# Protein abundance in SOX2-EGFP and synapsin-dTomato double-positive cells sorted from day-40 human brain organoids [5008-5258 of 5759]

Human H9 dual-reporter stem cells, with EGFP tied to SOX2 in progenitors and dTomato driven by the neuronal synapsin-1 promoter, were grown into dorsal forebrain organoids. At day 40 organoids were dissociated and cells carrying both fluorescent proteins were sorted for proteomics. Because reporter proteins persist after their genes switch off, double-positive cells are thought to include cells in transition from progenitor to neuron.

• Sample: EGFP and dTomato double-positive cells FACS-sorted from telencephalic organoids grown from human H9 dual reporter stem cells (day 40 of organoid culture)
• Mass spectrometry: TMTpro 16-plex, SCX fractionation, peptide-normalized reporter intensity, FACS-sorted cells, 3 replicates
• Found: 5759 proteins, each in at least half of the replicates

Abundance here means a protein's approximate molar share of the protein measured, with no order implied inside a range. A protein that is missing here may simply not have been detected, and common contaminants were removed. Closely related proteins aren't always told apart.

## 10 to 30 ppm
symbol,name
ABHD13,Protein ABHD13
ACTR5,Actin-related protein 5
ADAM17,Disintegrin and metalloproteinase domain-containing protein 17
ADARB1,Double-stranded RNA-specific editase 1
AMFR,E3 ubiquitin-protein ligase AMFR
ANAPC1,Anaphase-promoting complex subunit 1
ANAPC2,Anaphase-promoting complex subunit 2
ANO8,Anoctamin-8
AP1AR,AP-1 complex-associated regulatory protein
APPBP2,Amyloid protein-binding protein 2
ARFGEF1,Brefeldin A-inhibited guanine nucleotide-exchange protein 1
ARNT2,Aryl hydrocarbon receptor nuclear translocator 2
ARSK,Arylsulfatase K
ATG2B,Autophagy-related protein 2 homolog B
ATP1A2,Sodium/potassium-transporting ATPase subunit alpha-2
AURKB,Aurora kinase B
BACH2,Transcription regulator protein BACH2
BAD,Bcl2-associated agonist of cell death
BAP1,Ubiquitin carboxyl-terminal hydrolase BAP1
BBX,HMG box transcription factor BBX
BIRC2,Baculoviral IAP repeat-containing protein 2
BIRC6,Dual E2 ubiquitin-conjugating enzyme/E3 ubiquitin-protein ligase BIRC6
BNIP3,BCL2/adenovirus E1B 19 kDa protein-interacting protein 3
C2CD2L,Phospholipid transfer protein C2CD2L
C7orf25,UPF0415 protein C7orf25
CBFA2T2,Protein CBFA2T2
CBLB,E3 ubiquitin-protein ligase CBL-B
CCDC88C,Protein Daple
CCNT2,Cyclin-T2
CDK12,Cyclin-dependent kinase 12
CDKAL1,Threonylcarbamoyladenosine tRNA methylthiotransferase
CECR2,Chromatin remodeling regulator CECR2
CENPU,Centromere protein U
CHUK,Inhibitor of nuclear factor kappa-B kinase subunit alpha
CIP2A,Protein CIP2A
CLK3,Dual specificity protein kinase CLK3
CNNM3,Metal transporter CNNM3
COQ8A,"Atypical kinase COQ8A, mitochondrial"
CROT,Peroxisomal carnitine O-octanoyltransferase
CUTC,Copper homeostasis protein cutC homolog
CWF19L2,CWF19-like protein 2
CYP2U1,Cytochrome P450 2U1
DCAF15,DDB1- and CUL4-associated factor 15
DDHD2,Triacylglycerol hydrolase DDHD2
DDX59,Probable ATP-dependent RNA helicase DDX59
DIP2C,Disco-interacting protein 2 homolog C
DMWD,Dystrophia myotonica WD repeat-containing protein
DNMT3B,DNA (cytosine-5)-methyltransferase 3B
DNTTIP1,Deoxynucleotidyltransferase terminal-interacting protein 1
DOCK4,Dedicator of cytokinesis protein 4
DYNC1I1,Cytoplasmic dynein 1 intermediate chain 1
ELAPOR1,Endosome/lysosome-associated apoptosis and autophagy regulator 1
ELF2,ETS-related transcription factor Elf-2
ENPP4,Bis(5'-adenosyl)-triphosphatase ENPP4
EPC1,Enhancer of polycomb homolog 1
ERAL1,"GTPase Era, mitochondrial"
ERMP1,Endoplasmic reticulum metallopeptidase 1
FAAP100,Fanconi anemia core complex-associated protein 100
FAM110A,Protein FAM110A
FAM114A1,Protein NOXP20
FAM171A2,Protein FAM171A2
FAM200C,Protein FAM200C
FAM76A,Protein FAM76A
FAM8A1,Protein FAM8A1
FBXL19,F-box/LRR-repeat protein 19
FBXO38,F-box only protein 38
FHOD3,FH1/FH2 domain-containing protein 3
FIG4,Polyphosphoinositide phosphatase
FKBPL,FK506-binding protein-like
FOCAD,Focadhesin
FOXO3,Forkhead box protein O3
FRYL,Protein furry homolog-like
FUT11,GDP-fucose protein O-fucosyltransferase 4
GABBR1,Gamma-aminobutyric acid type B receptor subunit 1
GALT,Galactose-1-phosphate uridylyltransferase
GCC2,GRIP and coiled-coil domain-containing protein 2
GCFC2,Intron Large complex component GCFC2
GNL3L,Guanine nucleotide-binding protein-like 3-like protein
GPX8,Probable glutathione peroxidase 8
GRIA1,Glutamate receptor 1
GSN,Gelsolin
HAUS4,HAUS augmin-like complex subunit 4
HAUS5,HAUS augmin-like complex subunit 5
HAUS6,HAUS augmin-like complex subunit 6
HDAC4,Histone deacetylase 4
HEATR5B,HEAT repeat-containing protein 5B
IKBKB,Inhibitor of nuclear factor kappa-B kinase subunit beta
IKZF5,Zinc finger protein Pegasus
INO80,Chromatin-remodeling ATPase INO80
INPP1,Inositol polyphosphate 1-phosphatase
INTS10,Integrator complex subunit 10
JAKMIP1,Janus kinase and microtubule-interacting protein 1
KAT14,Cysteine-rich protein 2-binding protein
KBTBD4,Kelch repeat and BTB domain-containing protein 4
KDM6A,Lysine-specific demethylase 6A
KIAA1549,UPF0606 protein KIAA1549
KIF15,Kinesin-like protein KIF15
KLHL22,Kelch-like protein 22
LETMD1,LETM1 domain-containing protein 1
LIG4,DNA ligase 4
LIN9,Protein lin-9 homolog
LRBA,Lipopolysaccharide-responsive and beige-like anchor protein
LRRC14,Leucine-rich repeat-containing protein 14
LSM11,U7 snRNA-associated Sm-like protein LSm11
LTV1,Protein LTV1 homolog
MAGI2,"Membrane-associated guanylate kinase, WW and PDZ domain-containing protein 2"
MAPK11,Mitogen-activated protein kinase 11
MARK2,Serine/threonine-protein kinase MARK2
MAST1,Microtubule-associated serine/threonine-protein kinase 1
MCF2L,Guanine nucleotide exchange factor DBS
MCL1,Induced myeloid leukemia cell differentiation protein Mcl-1
MCUB,"Calcium uniporter regulatory subunit MCUb, mitochondrial"
MFSD10,Major facilitator superfamily domain-containing protein 10
MICU2,"Calcium uptake protein 2, mitochondrial"
MIDEAS,Mitotic deacetylase-associated SANT domain protein
MOXD1,DBH-like monooxygenase protein 1
MRC2,C-type mannose receptor 2
MTMR3,"Phosphatidylinositol-3,5-bisphosphate 3-phosphatase MTMR3"
MTTP,Microsomal triglyceride transfer protein large subunit
NCAPD3,Condensin-2 complex subunit D3
NCOA6,Nuclear receptor coactivator 6
NCOR2,Nuclear receptor corepressor 2
NEO1,Neogenin
NFASC,Neurofascin
NFRKB,Nuclear factor related to kappa-B-binding protein
NHSL1,NHS-like protein 1
NR2F6,Nuclear receptor subfamily 2 group F member 6
NSMCE4A,Non-structural maintenance of chromosomes element 4 homolog A
NUFIP1,FMR1-interacting protein NUFIP1
OPHN1,Oligophrenin-1
OSBPL1A,Oxysterol-binding protein-related protein 1
OXR1,Oxidation resistance protein 1
P4HTM,Transmembrane prolyl 4-hydroxylase
PACSIN3,Protein kinase C and casein kinase substrate in neurons protein 3
PANK2,"Pantothenate kinase 2, mitochondrial"
PARD3,Partitioning defective 3 homolog
PCYT1B,Choline-phosphate cytidylyltransferase B
PDF,"Peptide deformylase, mitochondrial"
PDLIM7,PDZ and LIM domain protein 7
PGAP4,GPI-N-acetylgalactosamine transferase PGAP4
PHLDB1,Pleckstrin homology-like domain family B member 1
PIK3C2A,Phosphatidylinositol 4-phosphate 3-kinase C2 domain-containing subunit alpha
PLCD1,"1-phosphatidylinositol 4,5-bisphosphate phosphodiesterase delta-1"
PLEKHG2,Pleckstrin homology domain-containing family G member 2
PLIN2,Perilipin-2
PNMA1,Paraneoplastic antigen Ma1
POLA2,DNA polymerase alpha subunit B
POLG2,DNA polymerase subunit gamma-2
POLI,DNA polymerase iota
POLR2M,DNA-directed RNA polymerase II subunit GRINL1A
PPFIA1,Liprin-alpha-1
PPP1R9A,Neurabin-1
PPP2R5A,Serine/threonine-protein phosphatase 2A 56 kDa regulatory subunit alpha isoform
PRADC1,Protease-associated domain-containing protein 1
PRDM2,PR domain zinc finger protein 2
PRDM8,PR domain zinc finger protein 8
PRORP,Mitochondrial ribonuclease P catalytic subunit
PROX1,Prospero homeobox protein 1
PTGES,Prostaglandin E synthase
PTGFRN,Prostaglandin F2 receptor negative regulator
PTK7,Inactive tyrosine-protein kinase 7
PTPRS,Receptor-type tyrosine-protein phosphatase S
QSER1,Glutamine and serine-rich protein 1
RAB29,Ras-related protein Rab-7L1
RAB33B,Ras-related protein Rab-33B
RAB39A,Ras-related protein Rab-39A
RAD54L2,Helicase ARIP4
RALGAPA2,Ral GTPase-activating protein subunit alpha-2
RAP1GAP,Rap1 GTPase-activating protein 1
RB1CC1,RB1-inducible coiled-coil protein 1
RENBP,N-acylglucosamine 2-epimerase
RFTN1,Raftlin
RFTN2,Raftlin-2
RIOK1,Serine/threonine-protein kinase RIO1
RIOK2,Serine/threonine-protein kinase RIO2
RNF123,E3 ubiquitin-protein ligase RNF123
RNF34,E3 ubiquitin-protein ligase RNF34
RUFY2,RUN and FYVE domain-containing protein 2
SALL1,Sal-like protein 1
SBF2,Myotubularin-related protein 13
SCAND1,SCAN domain-containing protein 1
SECISBP2,Selenocysteine insertion sequence-binding protein 2
SH3BP4,SH3 domain-binding protein 4
SH3KBP1,SH3 domain-containing kinase-binding protein 1
SH3RF1,E3 ubiquitin-protein ligase SH3RF1
SIAE,Sialate O-acetylesterase
SIPA1L2,Signal-induced proliferation-associated 1-like protein 2
SLC12A2,Solute carrier family 12 member 2
SLC2A3,"Solute carrier family 2, facilitated glucose transporter member 3"
SLC33A1,Acetyl-coenzyme A transporter 1
SLC39A10,Zinc transporter ZIP10
SMCR8,Guanine nucleotide exchange protein SMCR8
SMG6,Telomerase-binding protein EST1A
SPG11,Spatacsin
STAT2,Signal transducer and activator of transcription 2
SULT4A1,Sulfotransferase 4A1
TAF1,Transcription initiation factor TFIID subunit 1
TAF5L,TAF5-like RNA polymerase II p300/CBP-associated factor-associated factor 65 kDa subunit 5L
TCP11L1,T-complex protein 11-like protein 1
TDRD7,Tudor domain-containing protein 7
TECPR1,Tectonin beta-propeller repeat-containing protein 1
TEFM,"Transcription elongation factor, mitochondrial"
TELO2,Telomere length regulation protein TEL2 homolog
TINF2,TERF1-interacting nuclear factor 2
TMEM121B,Transmembrane protein 121B
TMEM165,Putative divalent cation/proton antiporter TMEM165
TMEM169,Transmembrane protein 169
TMEM231,Transmembrane protein 231
TNIK,TRAF2 and NCK-interacting protein kinase
TNRC6B,Trinucleotide repeat-containing gene 6B protein
TOR3A,Torsin-3A
TRAF3,TNF receptor-associated factor 3
TRAF3IP1,TRAF3-interacting protein 1
TRAF4,TNF receptor-associated factor 4
TRAPPC10,Trafficking protein particle complex subunit 10
TRIM9,E3 ubiquitin-protein ligase TRIM9
TRIP6,Thyroid receptor-interacting protein 6
TSTD2,Thiosulfate sulfurtransferase/rhodanese-like domain-containing protein 2
TTC21B,Tetratricopeptide repeat protein 21B
TTC39C,Tetratricopeptide repeat protein 39C
TTC7B,Tetratricopeptide repeat protein 7B
TUB,Tubby protein homolog
TUT4,Terminal uridylyltransferase 4
TXNIP,Thioredoxin-interacting protein
TYW5,tRNA wybutosine-synthesizing protein 5
URB1,Nucleolar pre-ribosomal-associated protein 1
USP13,Ubiquitin carboxyl-terminal hydrolase 13
VARS2,"Valine--tRNA ligase, mitochondrial"
VGF,Neurosecretory protein VGF
WDCP,WD repeat and coiled-coil-containing protein
WDR59,GATOR2 complex protein WDR59
WDR6,tRNA (34-2'-O)-methyltransferase regulator WDR6
WDR75,WD repeat-containing protein 75
WFS1,Wolframin
WNK3,Serine/threonine-protein kinase WNK3
WWP2,NEDD4-like E3 ubiquitin-protein ligase WWP2
XKR7,XK-related protein 7
YBX2,Y-box-binding protein 2
YBX3,Y-box-binding protein 3
YEATS2,YEATS domain-containing protein 2
ZBTB11,Zinc finger and BTB domain-containing protein 11
ZBTB21,Zinc finger and BTB domain-containing protein 21
ZFP37,Zinc finger protein 37 homolog
ZFP62,Zinc finger protein 62 homolog
ZNF445,Zinc finger protein 445
ZNF587,Zinc finger protein 587
ZNF627,Zinc finger protein 627
ZNF644,Zinc finger protein 644
ZNF703,Zinc finger protein 703
ZNF770,Zinc finger protein 770
ZNF853,Zinc finger protein 853